== PDZD8 PDZ domain-containing protein 8, Homo sapiens [Q8NEN9] (entries 1 to 153 of 307) ==

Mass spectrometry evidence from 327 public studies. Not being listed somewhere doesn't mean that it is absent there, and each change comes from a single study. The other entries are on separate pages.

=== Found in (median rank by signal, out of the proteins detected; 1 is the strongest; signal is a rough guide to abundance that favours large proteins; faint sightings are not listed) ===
renal proximal tubular epithelial cells | no. 920 of 7500 (1 study)
renal proximal tubular epithelial cells (Homo sapiens with BK polyomavirus) | no. 970 of 7500 (1 study)
urothelial cells | no. 1100 of 7500 (1 study)
urothelial cells (Homo sapiens with BK polyomavirus) | no. 1100 of 7500 (1 study)
iPSC-derived neural cells | no. 1900 of 8300 (1 study)
A549-hACE2 cells | no. 1800 of 6700 (1 study)
A549-hACE2 cells (Homo sapiens with Severe acute respiratory syndrome coronavirus 2) | no. 1800 of 6700 (1 study)
MD55A3 cells | no. 2000 of 7700 (1 study)
A549 cells (Homo sapiens with Simian adenovirus Y25 with Severe acute respiratory syndrome coronavirus 2) | no. 1900 of 6400 (1 study)
OVCAR-8 cells | no. 1900 of 6000 (1 study)
kidney tubular epithelial cells | no. 2600 of 9200 (1 study)
THP-1 macrophages (Homo sapiens with Vaccinia virus) | no. 2300 of 7200 (1 study)
PSN1 cells | no. 2600 of 8900 (1 study)
proximal tubular epithelial cells | no. 2200 of 6400 (1 study)
GSC456 glioblastoma stem cells | no. 2300 of 7000 (1 study)
LS1034 cells | no. 2500 of 7900 (1 study)
iPSC-derived midbrain progenitor cells | no. 2300 of 6700 (1 study)
hTERT RPE-1 cells | no. 2500 of 7100 (1 study)
HEK293 Flp-In cells | no. 2700 of 8400 (1 study)
N/TERT-1 keratinocytes | no. 2500 of 6900 (1 study)
Flp-In T-REx 293 cells | no. 2700 of 8300 (1 study)
colorectal cancer organoids | no. 2400 of 6200 (3 studies, 1800 to 3600)
TEX cells | no. 2500 of 6800 (1 study)
T-ALL cells | no. 2600 of 7500 (1 study)
ARPE-19 cells | no. 2800 of 8300 (1 study)
HCCLM3 cells | no. 2400 of 5800 (1 study)
TT cells | no. 2900 of 8100 (1 study)
anterior lens capsule | no. 2400 of 5500 (1 study)
KBM-7 cells | no. 2800 of 7500 (1 study)
soleus muscle | no. 2500 of 5800 (1 study)
HL-60 cells | no. 2500 of 5500 (2 studies, 1600 to 3300)
HT-29 cells | no. 2900 of 7500 (5 studies, 1900 to 4700)
blood platelets | no. 2000 of 3700 (2 studies, 2000 to 2100)
A549 cells (Homo sapiens with Influenza A virus) | no. 3100 of 8600 (3 studies, 1400 to 4000)
iPSC-derived retinal pigment epithelium | no. 2900 of 7600 (1 study)
MKN45 cells | no. 1700 of 2400 (1 study)
pancreatic islets | no. 3000 of 6900 (1 study)
A549-ACE2 cells (Homo sapiens with Severe acute respiratory syndrome coronavirus 2) | no. 2800 of 6000 (2 studies, 2300 to 3200)
iPSC-derived cortical neurons | no. 2500 of 4600 (1 study)
blood | no. 2100 of 3400 (1 study)
A549 cells | no. 3100 of 7100 (18 studies, middle half 2700 to 4000)
brain | no. 2800 of 5500 (2 studies, 2700 to 2900)
iPSC-derived neuronal cells | no. 3300 of 7600 (1 study)
ovarian clear cell carcinoma cells | no. 2900 of 6100 (1 study)
A549-ACE2 cells | no. 2900 of 6000 (2 studies, 2400 to 3400)
mesangial cells | no. 3100 of 6800 (1 study)
SU.86.86 cells | no. 3400 of 7900 (1 study)
Hep3B2.1-7 cells | no. 3100 of 6600 (1 study)
U2OS cells | no. 3500 of 8300 (4 studies, 2700 to 5400)
iPSC-derived astrocytes | no. 3000 of 6000 (2 studies, 2700 to 3300)
pancreatic tumor epithelium | no. 2200 of 3200 (1 study)
sperm | no. 2800 of 5000 (3 studies, 2300 to 2900)
D283 Med cells | no. 3900 of 9600 (1 study)
COR-L24 cells | no. 3600 of 8500 (1 study)
NB1 cells | no. 3600 of 8300 (2 studies, 2600 to 4700)
substantia nigra | no. 2800 of 5000 (2 studies, 2600 to 3000)
MEG-01 cells | no. 3400 of 7300 (2 studies, 3100 to 3800)
prefrontal cortex | no. 3700 of 8500 (1 study)
platelets | no. 2400 of 3600 (2 studies, 2100 to 2700)
colon organoids | no. 3000 of 5400 (2 studies, 2000 to 3900)
HT-1080 cells | no. 3800 of 8500 (2 studies, 3600 to 4000)
temporal artery | no. 2600 of 4200 (1 study)
fibroblasts (Homo sapiens with Human betaherpesvirus 5) | no. 3400 of 6900 (1 study)
cerebral organoids | no. 3500 of 7300 (2 studies, 3300 to 3700)
JJN-3 cells | no. 3800 of 8400 (1 study)
HFFF-TERT fibroblasts (Homo sapiens with Human betaherpesvirus 5) | no. 3200 of 6200 (1 study)
NCI-H929 cells | no. 3800 of 8500 (1 study)
A549 cells (Homo sapiens with Influenza B virus) | no. 3000 of 5300 (1 study)
A549-ACE2 cells (Homo sapiens with Severe acute respiratory syndrome-related coronavirus) | no. 3100 of 5700 (1 study)
exocrine pancreas | no. 3400 of 6700 (1 study)
HEL92.1.7 cells | no. 3200 of 5800 (1 study)
blood neutrophils | no. 2600 of 3900 (6 studies, 1800 to 2700)
SET-2 cells | no. 3200 of 5900 (1 study)
A549 cells (Homo sapiens with Human adenovirus C serotype 5) | no. 3200 of 5600 (1 study)
SNU-423 cells | no. 3500 of 6600 (1 study)
limbal epithelial stem cells | no. 2700 of 4100 (1 study)
HCT116 cells | no. 3600 of 7000 (14 studies, middle half 3100 to 4000)
OE33 cells | no. 3200 of 5500 (1 study)
organotypic epidermis | no. 3500 of 6700 (1 study)
adrenal gland | no. 3600 of 6900 (2 studies, 2900 to 4200)
GP2d cells | no. 3400 of 6200 (1 study)
occipital artery | no. 2800 of 4200 (1 study)
SW620 cells | no. 3600 of 6800 (3 studies, 3100 to 4400)
cerebral cortex | no. 3400 of 6100 (2 studies, 3300 to 3500)
cancer cell lines | no. 3700 of 7300 (1 study)
SW1463 cells | no. 4000 of 8600 (1 study)
mesenchymal stem cells | no. 3600 of 6900 (2 studies, 2800 to 4500)
pancreatic neuroendocrine neoplasm | no. 3700 of 7000 (1 study)
synovial membrane | no. 3700 of 7000 (1 study)
white matter | no. 3700 of 6900 (1 study)
kidney tubulointerstitium | no. 3700 of 6800 (1 study)
SNU-C5 cells (Homo sapiens with Escherichia coli) | no. 4300 of 9100 (1 study)
U937 cells | no. 3300 of 5200 (2 studies, 1600 to 4900)
RC-K8 cells | no. 4000 of 7800 (1 study)
RPE-1 cells | no. 3100 of 4600 (1 study)
Huh7 cells (Homo sapiens with MERS coronavirus) | no. 3800 of 6900 (1 study)
craniopharyngioma | no. 3300 of 5300 (1 study)
A-498 cells | no. 4000 of 7400 (1 study)
DU145 cells | no. 3600 of 6000 (1 study)
CD34+ hematopoietic stem/progenitor cells | no. 3900 of 7000 (1 study)
embryoid bodies | no. 3900 of 7200 (1 study)
perirhinal cortex | no. 3300 of 4900 (1 study)
iPSC-derived neurons | no. 3900 of 6900 (3 studies, 2200 to 4200)
bile duct | no. 3200 of 4600 (1 study)
HEK293T cells | no. 3900 of 7100 (13 studies, middle half 3300 to 4400)
hepatocytes | no. 3400 of 5200 (2 studies, 3300 to 3400)
RKO cells | no. 3800 of 6700 (2 studies, 3100 to 4600)
vertebra bone marrow | no. 3500 of 5400 (1 study)
HEK293 cells | no. 4000 of 7200 (20 studies, middle half 3700 to 4600)
foreskin fibroblasts | no. 4000 of 7200 (1 study)
colon goblet cells | no. 3900 of 6800 (1 study)
K562 cells | no. 4200 of 7900 (6 studies, 1400 to 5200)
MDA-MB-231 cells | no. 4600 of 9300 (4 studies, 3500 to 5900)
neutrophils | no. 3400 of 5000 (1 study)
SNU-C5 cells | no. 4300 of 8000 (1 study)
vertebra | no. 3700 of 5700 (1 study)
Calu-3 cells (Homo sapiens with Severe acute respiratory syndrome coronavirus 2) | no. 4200 of 7400 (2 studies, 3900 to 4500)
HMC3 cells | no. 4400 of 8100 (2 studies, 3400 to 5300)
A375 cells | no. 4300 of 8000 (3 studies, 2200 to 5200)
PC-3 cells | no. 4200 of 7500 (5 studies, 2300 to 4700)
Huh7 cells | no. 4200 of 7500 (6 studies, 3400 to 6600)
embryonic stem cells | no. 4700 of 9000 (3 studies, 4200 to 5900)
pelvis | no. 3600 of 5400 (1 study)
hippocampus | no. 3600 of 5300 (1 study)
SW480 cells | no. 4600 of 8500 (2 studies, 3900 to 5200)
1321N1 cells | no. 5200 of 11000 (1 study)
SH-SY5Y cells | no. 4800 of 9400 (4 studies, 4000 to 6000)
iPSC-derived dopaminergic neurons | no. 4700 of 8800 (1 study)
HEL cells | no. 3700 of 5500 (1 study)
HaCaT cells | no. 4600 of 8400 (3 studies, 3900 to 5700)
pancreatic cancer cells | no. 4200 of 7000 (2 studies, 3400 to 5100)
OV231 cells | no. 4300 of 7200 (1 study)
iPSC-derived cardiomyocytes | no. 5300 of 11000 (1 study)
kidney | no. 3700 of 5400 (2 studies, 3100 to 4400)
DLD-1 cells | no. 4900 of 9300 (2 studies, 4800 to 5000)
neural stem cells | no. 4600 of 8400 (2 studies, 4500 to 4700)
colon cancer cells | no. 4000 of 6100 (1 study)
OVCAR-3 cells | no. 4700 of 8700 (2 studies, 4600 to 4800)
skin organoid epidermis | no. 4300 of 7100 (1 study)
ovarian tumor | no. 4500 of 7700 (2 studies, 2900 to 6000)
PEO1 cells | no. 4000 of 6300 (1 study)
enteroids | no. 4100 of 6300 (1 study)
HaCaT cells (Homo sapiens with Human alphaherpesvirus 1) | no. 3900 of 5800 (1 study)
Huh7 cells (Homo sapiens with Severe acute respiratory syndrome coronavirus 2) | no. 4500 of 7600 (1 study)
NALM-6 cells | no. 4600 of 8100 (1 study)
cortical organoids | no. 3800 of 5500 (2 studies, 3400 to 4200)
K029A cells | no. 4200 of 6600 (1 study)
differentiated neural progenitor cells | no. 4000 of 5900 (1 study)
pancreas | no. 4100 of 6200 (1 study)
prostate cancer cells | no. 5100 of 9600 (1 study)
HFFF-TERT fibroblasts (Homo sapiens with human cytomegalovirus) | no. 4500 of 7300 (1 study)
Huh7 cells (Homo sapiens with SARS coronavirus) | no. 4200 of 6500 (1 study)
LS180 cells | no. 5500 of 11000 (1 study)